rRNA 2'-O-methyltransferase fibrillarin (Fib) in Drosophila melanogaster

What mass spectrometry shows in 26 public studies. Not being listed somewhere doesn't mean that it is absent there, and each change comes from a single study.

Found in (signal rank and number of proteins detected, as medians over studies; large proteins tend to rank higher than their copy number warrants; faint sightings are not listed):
- S2 cells  #190 of 1400 (1 study)
- S2 cells (Drosophila melanogaster with Cricket paralysis virus)  #190 of 1400 (1 study)
- prepupa  #550 of 6900 (1 study)
- trachea  #200 of 700 (1 study)
- S2R+ cells  #660 of 4200 (1 study)
- whole body  #810 of 4900 (2 studies, 710 to 900)
- male accessory gland  #450 of 1500 (1 study)
- preblastoderm embryo extract  #630 of 2500 (1 study)
- larva  #910 of 5100 (2 studies, 680 to 1100)
- embryo  #520 of 1600 (1 study)
- testis  #1100 of 5700 (1 study)
- head  #1100 of 4600 (4 studies, 510 to 1900)
- female reproductive tract  #700 of 1700 (1 study)
- midgut  #1000 of 2400 (1 study)
- flight muscle  #1200 of 2200 (1 study)

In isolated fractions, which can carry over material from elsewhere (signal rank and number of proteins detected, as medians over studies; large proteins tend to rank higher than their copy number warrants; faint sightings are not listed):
- L2-4 cells, chromatin  #27 of 3400 (1 study)
- embryo, nuclear matrix  #17 of 1300 (1 study)
- ovarian somatic cells, chromatin  #27 of 690 (1 study)
- Kc167 cells, nucleus  #71 of 3600 (1 study)
- embryo, nucleus  #83 of 3600 (1 study)
- L2-4 cells, soluble nuclear extract  #130 of 3800 (1 study)
- L2-4 cells, final pellet  #130 of 3300 (1 study)
- L2-4 cells, membranes  #300 of 3900 (1 study)
- L2-4 cells, cytoplasm  #360 of 3300 (1 study)
- S2 cells, lipid droplets  #700 of 4100 (1 study)

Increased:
- P. entomophila infection (16 h) vs uninfected — dissected guts of adult male Drosophila melanogaster — 1.6× (n=5)
- P. entomophila infection (16 h) vs uninfected — dissected guts of adult female Drosophila melanogaster — 2.7× (n=5)
- Fl(2)d knockdown vs lacZ control knockdown — Drosophila S2R+ cells — 1.8× (n=4)

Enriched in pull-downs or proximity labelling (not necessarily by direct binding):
- Flag-Blanks pull-down vs untagged parental cells — anti-FLAG pull-downs from Drosophila melanogaster S2 cells — quantified only in Flag-Blanks (n=3)
- Myc-Mkrn1 pull-down vs Myc-GFP pull-down — anti-Myc pull-downs from Drosophila S2R+ cells — 3.5× (n=3, technical repeats)
- SmD3::HA pull-down vs no-tag control — anti-HA pull-downs from wing imaginal discs of third-instar Drosophila melanogaster larvae — 19× (n=4)